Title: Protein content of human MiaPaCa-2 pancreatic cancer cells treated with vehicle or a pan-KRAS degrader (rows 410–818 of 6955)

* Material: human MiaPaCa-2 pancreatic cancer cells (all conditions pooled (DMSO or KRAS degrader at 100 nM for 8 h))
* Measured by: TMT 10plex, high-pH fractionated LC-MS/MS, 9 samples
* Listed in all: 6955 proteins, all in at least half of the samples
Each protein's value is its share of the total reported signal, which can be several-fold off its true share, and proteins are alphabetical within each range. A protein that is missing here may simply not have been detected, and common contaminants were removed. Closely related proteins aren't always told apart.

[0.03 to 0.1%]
ATP-binding cassette sub-family D member 3 (ABCD3) [P28288]; ATP-binding cassette sub-family E member 1 (ABCE1) [P61221]; ATP-binding cassette sub-family F member 1 (ABCF1) [Q8NE71]; ATP-binding cassette sub-family F member 2 (ABCF2) [Q9UG63]; Complex I assembly factor ACAD9, mitochondrial (ACAD9) [Q9H845]; Apoptotic chromatin condensation inducer in the nucleus (ACIN1) [Q9UKV3]; Cytosolic acyl coenzyme A thioester hydrolase (ACOT7) [O00154]; Fatty acid CoA ligase Acsl3 (ACSL3) [O95573]; Protein ELYS (AHCTF1) [Q8WYP5]; S-adenosylhomocysteine hydrolase-like protein 1 (AHCYL1) [O43865]; Activator of 90 kDa heat shock protein ATPase homolog 1 (AHSA1) [O95433]; Apoptosis-inducing factor 1, mitochondrial (AIFM1) [O95831]; Adenylate kinase 2, mitochondrial (AK2) [P54819]; A-kinase anchor protein 9 (AKAP9) [Q99996]; Delta-1-pyrroline-5-carboxylate synthase (ALDH18A1) [P54886]; 4-trimethylaminobutyraldehyde dehydrogenase (ALDH9A1) [P49189]; THO complex subunit 4 (ALYREF) [Q86V81]; Rabankyrin-5 (ANKFY1) [Q9P2R3]; Ankyrin repeat and KH domain-containing protein 1 (ANKHD1) [Q8IWZ3].
Annexin A5 (ANXA5) [P08758]; Annexin A7 (ANXA7) [P20073]; AP-3 complex subunit beta-1 (AP3B1) [O00203]; AP-3 complex subunit delta-1 (AP3D1) [O14617]; Coatomer subunit delta (ARCN1) [P48444]; ADP-ribosylation factor 1 (ARF1/ARF3) [P84077]; Rho GTPase-activating protein 5 (ARHGAP5) [Q13017]; Rho GDP-dissociation inhibitor 1 (ARHGDIA) [P52565]; Actin-related protein 2/3 complex subunit 2 (ARPC2) [O15144]; Asparagine synthetase [glutamine-hydrolyzing] (ASNS) [P08243]; ATPase family AAA domain-containing protein 3B (ATAD3B) [Q5T9A4]; Plasma membrane calcium-transporting ATPase 4 (ATP2B4) [P23634]; ATP synthase peripheral stalk subunit d, mitochondrial (ATP5PD) [O75947]; V-type proton ATPase catalytic subunit A (ATP6V1A) [P38606]; Dual E2 ubiquitin-conjugating enzyme/E3 ubiquitin-protein ligase BIRC6 (BIRC6) [Q9NR09]; Ribosome biogenesis protein BMS1 homolog (BMS1) [Q14692]; Calcyclin-binding protein (CACYBP) [Q9HB71]; Calumenin (CALU) [O43852]; Macrophage-capping protein (CAPG) [P40121].
Calpain-1 catalytic subunit (CAPN1) [P07384]; Calpain small subunit 1 (CAPNS1) [P04632]; Caprin-1 (CAPRIN1) [Q14444]; F-actin-capping protein subunit alpha-1 (CAPZA1) [P52907]; Carbonyl reductase [NADPH] 1 (CBR1) [P16152]; Chromobox protein homolog 3 (CBX3) [Q13185]; Cell division cycle and apoptosis regulator protein 1 (CCAR1) [Q8IX12]; PAT complex subunit CCDC47 (CCDC47) [Q96A33]; Serine/threonine-protein kinase MRCK beta (CDC42BPB) [Q9Y5S2]; Cell division cycle 5-like protein (CDC5L) [Q99459]; Cyclin-dependent kinase 1 (CDK1) [P06493]; CCAAT/enhancer-binding protein zeta (CEBPZ) [Q03701]; Centromere protein F (CENPF) [P49454]; Centrosomal protein of 170 kDa (CEP170) [Q5SW79]; Chromodomain-helicase-DNA-binding protein 1 (CHD1) [O14646]; Cysteine and histidine-rich domain-containing protein 1 (CHORDC1) [Q9UHD1]; Citron Rho-interacting kinase (CIT) [O14578]; Cytoskeleton-associated protein 4 (CKAP4) [Q07065]; Cytosolic non-specific dipeptidase (CNDP2) [Q96KP4].
CCR4-NOT transcription complex subunit 1 (CNOT1) [A5YKK6]; 2',3'-cyclic-nucleotide 3'-phosphodiesterase (CNP) [P09543]; Coatomer subunit gamma-1 (COPG1) [Q9Y678]; Cleavage and polyadenylation specificity factor subunit 1 (CPSF1) [Q10570]; Carnitine O-palmitoyltransferase 2, mitochondrial (CPT2) [P23786]; Citrate synthase, mitochondrial (CS) [O75390]; Cold shock domain-containing protein E1 (CSDE1) [O75534]; Catenin alpha-1 (CTNNA1) [P35221]; CTP synthase 1 (CTPS1) [P17812]; Cathepsin D (CTSD) [P07339]; Cullin-3 (CUL3) [Q13618]; Cullin-4B (CUL4B) [Q13620]; Cytoplasmic FMR1-interacting protein 1 (CYFIP1) [Q7L576]; ATP-dependent RNA helicase DDX19A (DDX19A) [Q9NUU7]; Probable ATP-dependent RNA helicase DDX23 (DDX23) [Q9BUQ8]; Probable ATP-dependent RNA helicase DDX27 (DDX27) [Q96GQ7]; ATP-dependent RNA helicase DDX42 (DDX42) [Q86XP3]; Probable ATP-dependent RNA helicase DDX6 (DDX6) [P26196]; Protein DEK (DEK) [P35659].
ATP-dependent RNA helicase DHX29 (DHX29) [Q7Z478]; ATP-dependent RNA helicase DHX30 (DHX30) [Q7L2E3]; Dihydrolipoyl dehydrogenase, mitochondrial (DLD) [P09622]; Disks large-associated protein 5 (DLGAP5) [Q15398]; DnaJ homolog subfamily A member 1 (DNAJA1) [P31689]; DnaJ homolog subfamily B member 1 (DNAJB1) [P25685]; DnaJ homolog subfamily C member 2 (DNAJC2) [Q99543]; DnaJ homolog subfamily C member 7 (DNAJC7) [Q99615]; Deoxynucleotidyltransferase terminal-interacting protein 2 (DNTTIP2) [Q5QJE6]; Dedicator of cytokinesis protein 7 (DOCK7) [Q96N67]; Dihydropyrimidine dehydrogenase [NADP(+)] (DPYD) [Q12882]; Endothelin-converting enzyme 1 (ECE1) [P42892]; Enhancer of mRNA-decapping protein 4 (EDC4) [Q6P2E9]; Elongation factor 1-alpha 2 (EEF1A2) [Q05639]; Elongation factor 1-beta (EEF1B2) [P24534]; Elongation factor 1-delta (EEF1D) [P29692]; Epidermal growth factor receptor (EGFR) [P00533]; EH domain-binding protein 1 (EHBP1) [Q8NDI1]; EH domain-containing protein 1 (EHD1) [Q9H4M9].
Eukaryotic translation initiation factor 2 subunit 2 (EIF2S2) [P20042]; Eukaryotic translation initiation factor 3 subunit D (EIF3D) [O15371]; Eukaryotic translation initiation factor 3 subunit E (EIF3E) [P60228]; Eukaryotic translation initiation factor 3 subunit H (EIF3H) [O15372]; Eukaryotic translation initiation factor 3 subunit I (EIF3I) [Q13347]; Eukaryotic translation initiation factor 3 subunit J (EIF3J) [O75822]; Eukaryotic translation initiation factor 3 subunit L (EIF3L) [Q9Y262]; Eukaryotic translation initiation factor 3 subunit M (EIF3M) [Q7L2H7]; Eukaryotic translation initiation factor 4B (EIF4B) [P23588]; Eukaryotic translation initiation factor 4 gamma 2 (EIF4G2) [P78344]; Eukaryotic translation initiation factor 4H (EIF4H) [Q15056]; Eukaryotic translation initiation factor 5 (EIF5) [P55010]; Zinc phosphodiesterase ELAC protein 2 (ELAC2) [Q9BQ52]; Echinoderm microtubule-associated protein-like 4 (EML4) [Q9HC35]; Band 4.1-like protein 2 (EPB41L2) [O43491]; ELKS/Rab6-interacting/CAST family member 1 (ERC1) [Q8IUD2]; DNA excision repair protein ERCC-6-like (ERCC6L) [Q2NKX8]; Erlin-2 (ERLIN2) [O94905]; Endoplasmic reticulum metallopeptidase 1 (ERMP1) [Q7Z2K6].
Endoplasmic reticulum resident protein 29 (ERP29) [P30040]; Extended synaptotagmin-1 (ESYT1) [Q9BSJ8]; Extended synaptotagmin-2 (ESYT2) [A0FGR8]; Eukaryotic peptide chain release factor subunit 1 (ETF1) [P62495]; Electron transfer flavoprotein subunit alpha, mitochondrial (ETFA) [P13804]; Exosome complex component 10 (EXOSC10) [Q01780]; Constitutive coactivator of PPAR-gamma-like protein 1 (FAM120A) [Q9NZB2]; rRNA 2'-O-methyltransferase fibrillarin (FBL) [P22087]; Peptidyl-prolyl cis-trans isomerase FKBP10 (FKBP10) [Q96AY3]; Peptidyl-prolyl cis-trans isomerase FKBP3 (FKBP3) [Q00688]; Peptidyl-prolyl cis-trans isomerase FKBP5 (FKBP5) [Q13451]; Fascin (FSCN1) [Q16658]; pre-rRNA 2'-O-ribose RNA methyltransferase FTSJ3 (FTSJ3) [Q8IY81]; RNA-binding protein FXR1 (FXR1) [P51114]; Ras GTPase-activating protein-binding protein 1 (G3BP1) [Q13283]; Glucose-6-phosphate 1-dehydrogenase (G6PD) [P11413]; GTPase-activating protein and VPS9 domain-containing protein 1 (GAPVD1) [Q14C86]; 1,4-alpha-glucan-branching enzyme (GBE1) [Q04446]; Golgi-specific brefeldin A-resistance guanine nucleotide exchange factor 1 (GBF1) [Q92538].
Elongation factor G, mitochondrial (GFM1) [Q96RP9]; Glutamine--fructose-6-phosphate aminotransferase [isomerizing] 1 (GFPT1) [Q06210]; GRB10-interacting GYF protein 2 (GIGYF2) [Q6Y7W6]; Golgi apparatus protein 1 (GLG1) [Q92896]; Lactoylglutathione lyase (GLO1) [Q04760]; Glutaredoxin-3 (GLRX3) [O76003]; Guanine nucleotide-binding protein G(I)/G(S)/G(T) subunit beta-1 (GNB1) [P62873]; Golgin subfamily A member 4 (GOLGA4) [Q13439]; Aspartate aminotransferase, cytoplasmic (GOT1) [P17174]; Glycerol-3-phosphate dehydrogenase, mitochondrial (GPD2) [P43304]; Glutathione synthetase (GSS) [P48637]; General transcription factor 3C polypeptide 1 (GTF3C1) [Q12789]; Histone H1.5 (H1-5) [P16401]; Histone H3.3 (H3-3A) [P84243]; Histidine--tRNA ligase, cytoplasmic (HARS1) [P12081]; HBS1-like protein (HBS1L) [Q9Y450]; Histone deacetylase 1 (HDAC1) [Q13547]; E3 ubiquitin-protein ligase HECTD1 (HECTD1) [Q9ULT8]; Hexokinase-2 (HK2) [P52789].
HLA class I histocompatibility antigen, A alpha chain (HLA-A) [P04439]; Non-histone chromosomal protein HMG-17 (HMGN2) [P05204]; Heterogeneous nuclear ribonucleoprotein A0 (HNRNPA0) [Q13151]; Heterogeneous nuclear ribonucleoprotein D-like (HNRNPDL) [O14979]; Heterogeneous nuclear ribonucleoprotein F (HNRNPF) [P52597]; Heterogeneous nuclear ribonucleoprotein H3 (HNRNPH3) [P31942]; Heterogeneous nuclear ribonucleoprotein U-like protein 2 (HNRNPUL2) [Q1KMD3]; Heterochromatin protein 1-binding protein 3 (HP1BP3) [Q5SSJ5]; Peroxisomal multifunctional enzyme type 2 (HSD17B4) [P51659]; Insulin-degrading enzyme (IDE) [P14735]; Insulin-like growth factor 2 mRNA-binding protein 2 (IGF2BP2) [Q9Y6M1]; Protein Red (IK) [Q13123]; Interleukin enhancer-binding factor 2 (ILF2) [Q12905]; Inosine-5'-monophosphate dehydrogenase 2 (IMPDH2) [P12268]; Inverted formin-2 (INF2) [Q27J81]; Importin-7 (IPO7) [O95373]; Integrin alpha-3 (ITGA3) [P26006]; Integrin beta-4 (ITGB4) [P16144]; Inositol 1,4,5-trisphosphate-gated calcium channel ITPR3 (ITPR3) [Q14573].
Lysine-specific demethylase 3B (KDM3B) [Q7LBC6]; KH domain-containing, RNA-binding, signal transduction-associated protein 1 (KHDRBS1) [Q07666]; Kinesin-like protein KIF11 (KIF11) [P52732]; Kinesin-like protein KIF23 (KIF23) [Q02241]; Kinesin light chain 1 (KLC1) [Q07866]; Importin subunit alpha-1 (KPNA2) [P52292]; Cytosol aminopeptidase (LAP3) [P28838]; La-related protein 1 (LARP1) [Q6PKG0]; LIM and SH3 domain protein 1 (LASP1) [Q14847]; Mitochondrial proton/calcium exchanger protein (LETM1) [O95202]; Protein ERGIC-53 (LMAN1) [P49257]; Leucine-rich repeat-containing protein 59 (LRRC59) [Q96AG4]; Leucine-rich repeat flightless-interacting protein 1 (LRRFIP1) [Q32MZ4]; E3 ubiquitin-protein ligase listerin (LTN1) [O94822]; Cell growth-regulating nucleolar protein (LYAR) [Q9NX58]; Protein mago nashi homolog (MAGOH/MAGOHB) [P61326]; Dual specificity mitogen-activated protein kinase kinase 2 (MAP2K2) [P36507]; Microtubule-associated protein RP/EB family member 1 (MAPRE1) [Q15691]; Methionine--tRNA ligase, cytoplasmic (MARS1) [P56192].
S-adenosylmethionine synthase isoform type-2 (MAT2A) [P31153]; Methylcrotonoyl-CoA carboxylase beta chain, mitochondrial (MCCC2) [Q9HCC0]; NAD-dependent malic enzyme, mitochondrial (ME2) [P23368]; Transport and Golgi organization protein 1 homolog (MIA3) [Q5JRA6]; Macrophage migration inhibitory factor (MIF) [P14174]; Metastasis-associated protein MTA2 (MTA2) [O94776]; Serine/threonine-protein kinase mTOR (MTOR) [P42345]; Condensin complex subunit 3 (NCAPG) [Q9BPX3]; Nuclear cap-binding protein subunit 1 (NCBP1) [Q09161]; Nck-associated protein 1 (NCKAP1) [Q9Y2A7]; NADH-ubiquinone oxidoreductase 75 kDa subunit, mitochondrial (NDUFS1) [P28331]; Ribosome quality control complex subunit NEMF (NEMF) [O60524]; Protein Niban 2 (NIBAN2) [Q96TA1]; BOS complex subunit NOMO2 (NOMO2/NOMO3) [Q5JPE7]; Nucleolar protein 58 (NOP58) [Q9Y2X3]; Nuclear protein localization protein 4 homolog (NPLOC4) [Q8TAT6]; Nardilysin (NRDC) [O43847]; 5'-nucleotidase (NT5E) [P21589]; Nucleobindin-2 (NUCB2) [P80303].
FMR1-interacting protein NUFIP2 (NUFIP2) [Q7Z417]; Nuclear pore complex protein Nup133 (NUP133) [Q8WUM0]; Nuclear pore complex protein Nup153 (NUP153) [P49790]; Nuclear pore complex protein Nup155 (NUP155) [O75694]; Nuclear pore complex protein Nup98-Nup96 (NUP98) [P52948]; Ornithine aminotransferase, mitochondrial (OAT) [P04181]; Protein O-GlcNAcase (OGA) [O60502]; Oxysterol-binding protein-related protein 8 (OSBPL8) [Q9BZF1]; Polyadenylate-binding protein 4 (PABPC4) [Q13310]; Platelet-activating factor acetylhydrolase IB subunit beta (PAFAH1B1) [P43034]; Protein PBDC1 (PBDC1) [Q9BVG4]; Pyruvate carboxylase, mitochondrial (PC) [P11498]; Protein disulfide-isomerase A6 (PDIA6) [Q15084]; Sister chromatid cohesion protein PDS5 homolog A (PDS5A) [Q29RF7]; Sister chromatid cohesion protein PDS5 homolog B (PDS5B) [Q9NTI5]; Phosphatidylethanolamine-binding protein 1 (PEBP1) [P30086]; Phosphoribosylformylglycinamidine synthase (PFAS) [O15067]; ATP-dependent 6-phosphofructokinase, liver type (PFKL) [P17858]; ATP-dependent 6-phosphofructokinase, muscle type (PFKM) [P08237].
Phosphoglucomutase-1 (PGM1) [P36871]; D-3-phosphoglycerate dehydrogenase (PHGDH) [O43175]; Phosphatidylinositol transfer protein beta isoform (PITPNB) [P48739]; Serine/threonine-protein kinase N2 (PKN2) [Q16513]; Procollagen-lysine,2-oxoglutarate 5-dioxygenase 1 (PLOD1) [Q02809]; Multifunctional procollagen lysine hydroxylase and glycosyltransferase LH3 (PLOD3) [O60568]; Pinin (PNN) [Q9H307]; Purine nucleoside phosphorylase (PNP) [P00491]; Polyribonucleotide nucleotidyltransferase 1, mitochondrial (PNPT1) [Q8TCS8]; DNA-directed RNA polymerase I subunit RPA1 (POLR1A) [O95602]; DNA-directed RNA polymerase II subunit RPB2 (POLR2B) [P30876]; Inorganic pyrophosphatase 2, mitochondrial (PPA2) [Q9H2U2]; Protein phosphatase 1G (PPM1G) [O15355]; Serine/threonine-protein phosphatase PP1-alpha catalytic subunit (PPP1CA) [P62136]; Thioredoxin-dependent peroxide reductase, mitochondrial (PRDX3) [P30048]; Prolyl endopeptidase (PREP) [P48147]; Glucosidase 2 subunit beta (PRKCSH) [P14314]; U4/U6 small nuclear ribonucleoprotein Prp3 (PRPF3) [O43395]; Ribose-phosphate pyrophosphokinase 2 (PRPS2) [P11908].
Protein PRRC2A (PRRC2A) [P48634]; Phosphoserine aminotransferase (PSAT1) [Q9Y617]; PC4 and SFRS1-interacting protein (PSIP1) [O75475]; Proteasome subunit alpha type-1 (PSMA1) [P25786]; Proteasome subunit alpha type-4 (PSMA4) [P25789]; Proteasome subunit alpha type-5 (PSMA5) [P28066]; Proteasome subunit alpha type-6 (PSMA6) [P60900]; Proteasome subunit alpha type-7 (PSMA7) [O14818]; Proteasome subunit beta type-4 (PSMB4) [P28070]; Proteasome subunit beta type-5 (PSMB5) [P28074]; 26S proteasome regulatory subunit 6B (PSMC4) [P43686]; 26S proteasome regulatory subunit 8 (PSMC5) [P62195]; 26S proteasome regulatory subunit 10B (PSMC6) [P62333]; 26S proteasome non-ATPase regulatory subunit 11 (PSMD11) [O00231]; 26S proteasome non-ATPase regulatory subunit 12 (PSMD12) [O00232]; 26S proteasome non-ATPase regulatory subunit 13 (PSMD13) [Q9UNM6]; 26S proteasome non-ATPase regulatory subunit 5 (PSMD5) [Q16401]; Proteasome activator complex subunit 1 (PSME1) [Q06323]; Prothymosin alpha (PTMA) [P06454].
Pseudouridylate synthase 7 homolog (PUS7) [Q96PZ0]; Ras-related protein Rab-1B (RAB1B/RAB1C) [Q9H0U4]; Ras-related protein Rab-27B (RAB27B) [O00194]; Ras-related protein Rab-2A (RAB2A) [P61019]; Rab GTPase-activating protein 1 (RABGAP1) [Q9Y3P9]; Ran-specific GTPase-activating protein (RANBP1) [P43487]; Ran GTPase-activating protein 1 (RANGAP1) [P46060]; Histone-binding protein RBBP7 (RBBP7) [Q16576]; RNA-binding protein 14 (RBM14) [Q96PK6]; RNA-binding protein 25 (RBM25) [P49756]; RNA-binding protein 28 (RBM28) [Q9NW13]; RNA-binding protein 39 (RBM39) [Q14498]; RNA-binding motif protein, X chromosome (RBMX) [P38159]; Regulator of chromosome condensation (RCC1) [P18754]; Reticulocalbin-1 (RCN1) [Q15293]; Telomere-associated protein RIF1 (RIF1) [Q5UIP0]; Ribonuclease inhibitor (RNH1) [P13489]; Aminopeptidase B (RNPEP) [Q9H4A4]; Rho-associated protein kinase 1 (ROCK1) [Q13464].
Rho-associated protein kinase 2 (ROCK2) [O75116]; Replication protein A 70 kDa DNA-binding subunit (RPA1) [P27694]; Large ribosomal subunit protein uL16 (RPL10) [P27635]; Large ribosomal subunit protein uL5 (RPL11) [P62913]; Large ribosomal subunit protein eL13 (RPL13) [P26373]; Large ribosomal subunit protein uL22 (RPL17) [P18621]; Large ribosomal subunit protein eL20 (RPL18A) [Q02543]; Large ribosomal subunit protein eL21 (RPL21) [P46778]; Large ribosomal subunit protein uL14 (RPL23) [P62829]; Large ribosomal subunit protein uL23 (RPL23A) [P62750]; Large ribosomal subunit protein uL24 (RPL26) [P61254]; Large ribosomal subunit protein eL28 (RPL28) [P46779]; Large ribosomal subunit protein eL30 (RPL30) [P62888]; Large ribosomal subunit protein eL6 (RPL6) [Q02878]; Large ribosomal subunit protein uL2 (RPL8) [P62917]; Large ribosomal subunit protein uL6 (RPL9) [P32969]; Dolichyl-diphosphooligosaccharide--protein glycosyltransferase subunit 2 (RPN2) [P04844]; Small ribosomal subunit protein eS10 (RPS10/RPS10P5) [P46783]; Small ribosomal subunit protein uS17 (RPS11) [P62280].
Small ribosomal subunit protein uS19 (RPS15) [P62841]; Small ribosomal subunit protein uS8 (RPS15A) [P62244]; Small ribosomal subunit protein uS9 (RPS16) [P62249]; Small ribosomal subunit protein eS17 (RPS17) [P08708]; Small ribosomal subunit protein uS13 (RPS18) [P62269]; Small ribosomal subunit protein uS7 (RPS5) [P46782]; Small ribosomal subunit protein eS7 (RPS7) [P62081]; Small ribosomal subunit protein eS8 (RPS8) [P62241]; Small ribosomal subunit protein uS4 (RPS9) [P46781]; RRP12-like protein (RRP12) [Q5JTH9]; Ribosomal RNA processing protein 1 homolog B (RRP1B) [Q14684]; Ribosome biogenesis regulatory protein homolog (RRS1) [Q15050]; RNA-splicing ligase RtcB homolog (RTCB) [Q9Y3I0]; RNA polymerase-associated protein RTF1 homolog (RTF1) [Q92541]; RUN and FYVE domain-containing protein 1 (RUFY1) [Q96T51]; Protein S100-A11 (S100A11) [P31949]; SUMO-activating enzyme subunit 1 (SAE1) [Q9UBE0]; Scaffold attachment factor B1 (SAFB) [Q15424]; U4/U6.U5 tri-snRNP-associated protein 1 (SART1) [O43290].
Spliceosome associated factor 3, U4/U6 recycling protein (SART3) [Q15020]; Sterol carrier protein 2 (SCP2) [P22307]; Succinate dehydrogenase [ubiquinone] flavoprotein subunit, mitochondrial (SDHA) [P31040]; Protein transport protein Sec23A (SEC23A) [Q15436]; Splicing factor 1 (SF1) [Q15637]; Splicing factor 3A subunit 3 (SF3A3) [Q12874]; Splicing factor 3B subunit 2 (SF3B2) [Q13435]; Endophilin-A2 (SH3GL1) [Q99961]; Serine hydroxymethyltransferase, mitochondrial (SHMT2) [P34897]; S-phase kinase-associated protein 1 (SKP1) [P63208]; ADP/ATP translocase 2 (SLC25A5) [P05141]; Amino acid transporter heavy chain SLC3A2 (SLC3A2) [P08195]; SAFB-like transcription modulator (SLTM) [Q9NWH9]; SWI/SNF-related matrix-associated actin-dependent regulator of chromatin subfamily A member 1 (SMARCA1) [P28370]; U1 small nuclear ribonucleoprotein 70 kDa (SNRNP70) [P08621]; SNW domain-containing protein 1 (SNW1) [Q13573]; Sorting nexin-2 (SNX2) [O60749]; Superoxide dismutase [Cu-Zn] (SOD1) [P00441]; SPATS2-like protein (SPATS2L) [Q9NUQ6].
Signal recognition particle subunit SRP54 (SRP54) [P61011]; Signal recognition particle subunit SRP68 (SRP68) [Q9UHB9]; Signal recognition particle subunit SRP72 (SRP72) [O76094]; Serine/arginine repetitive matrix protein 2 (SRRM2) [Q9UQ35]; Serine/arginine-rich splicing factor 1 (SRSF1) [Q07955]; Serine/arginine-rich splicing factor 3 (SRSF3) [P84103]; Single-stranded DNA-binding protein, mitochondrial (SSBP1) [Q04837]; Cohesin subunit SA-2 (STAG2) [Q8N3U4]; Signal transducer and activator of transcription 1-alpha/beta (STAT1) [P42224]; Double-stranded RNA-binding protein Staufen homolog 1 (STAU1) [O95793]; Stathmin (STMN1) [P16949]; Stomatin-like protein 2, mitochondrial (STOML2) [Q9UJZ1]; Activated RNA polymerase II transcriptional coactivator p15 (SUB1) [P53999]; Succinate--CoA ligase [GDP-forming] subunit beta, mitochondrial (SUCLG2) [Q96I99]; SURP and G-patch domain-containing protein 2 (SUGP2) [Q8IX01]; Protein SGT1 homolog (SUGT1) [Q9Y2Z0]; Transcription elongation factor SPT5 (SUPT5H) [O00267]; Symplekin (SYMPK) [Q92797]; Tubulin-specific chaperone A (TBCA) [O75347].
Very-long-chain enoyl-CoA reductase (TECR) [Q9NZ01]; THO complex subunit 2 (THOC2) [Q8NI27]; Thimet oligopeptidase (THOP1) [P52888]; Mitochondrial import inner membrane translocase subunit TIM44 (TIMM44) [O43615]; Lamina-associated polypeptide 2, isoform alpha (TMPO) [P42166]; 182 kDa tankyrase-1-binding protein (TNKS1BP1) [Q9C0C2]; Tensin-3 (TNS3) [Q68CZ2]; Torsin-1A-interacting protein 1 (TOR1AIP1) [Q5JTV8]; TP53-binding protein 1 (TP53BP1) [Q12888]; Translationally-controlled tumor protein (TPT1) [P13693]; Transformation/transcription domain-associated protein (TRRAP) [Q9Y4A5]; Tubulin--tyrosine ligase-like protein 12 (TTLL12) [Q14166]; Tubulin alpha-1C chain (TUBA1C) [Q9BQE3]; Tubulin beta-3 chain (TUBB3) [Q13509]; Alpha-taxilin (TXLNA) [P40222]; Thioredoxin (TXN) [P10599]; Thioredoxin domain-containing protein 5 (TXNDC5) [Q8NBS9]; Splicing factor U2AF 65 kDa subunit (U2AF2) [P26368]; U2 snRNP-associated SURP motif-containing protein (U2SURP) [O15042].
Uveal autoantigen with coiled-coil domains and ankyrin repeats (UACA) [Q9BZF9]; Ubiquitin-like modifier-activating enzyme 6 (UBA6) [A0AVT1]; Ubiquitin-associated protein 2-like (UBAP2L) [Q14157]; (E3-independent) E2 ubiquitin-conjugating enzyme (UBE2O) [Q9C0C9]; E3 ubiquitin-protein ligase UBR5 (UBR5) [O95071]; Nucleolar transcription factor 1 (UBTF) [P17480]; E3 UFM1-protein ligase 1 (UFL1) [O94874]; UTP--glucose-1-phosphate uridylyltransferase (UGP2) [Q16851]; General vesicular transport factor p115 (USO1) [O60763]; Ubiquitin carboxyl-terminal hydrolase 24 (USP24) [Q9UPU5]; Ubiquitin carboxyl-terminal hydrolase 7 (USP7) [Q93009]; Ubiquitin carboxyl-terminal hydrolase 9X (USP9X) [Q93008]; Small subunit processome component 20 homolog (UTP20) [O75691]; Valine--tRNA ligase (VARS1) [P26640]; Non-selective voltage-gated ion channel VDAC3 (VDAC3) [Q9Y277]; Vacuolar protein sorting-associated protein 35 (VPS35) [Q96QK1]; WD repeat and HMG-box DNA-binding protein 1 (WDHD1) [O75717]; Serine/threonine-protein kinase WNK1 (WNK1) [Q9H4A3]; Pre-mRNA-splicing factor SYF1 (XAB2) [Q9HCS7].
Exportin-5 (XPO5) [Q9HAV4]; Exportin-7 (XPO7) [Q9UIA9]; 5'-3' exoribonuclease 2 (XRN2) [Q9H0D6]; Y-box-binding protein 1 (YBX1) [P67809]; Zinc finger CCCH-type antiviral protein 1 (ZC3HAV1) [Q7Z2W4]; Zinc finger RNA-binding protein (ZFR) [Q96KR1]; CAAX prenyl protease 1 homolog (ZMPSTE24) [O75844]; Zinc finger protein 638 (ZNF638) [Q14966].

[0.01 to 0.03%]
Serine/threonine-protein phosphatase 2A 56 kDa regulatory subunit delta isoform (PPP2R5D) [Q14738]; Serine/threonine-protein kinase SMG1 (SMG1) [Q96Q15].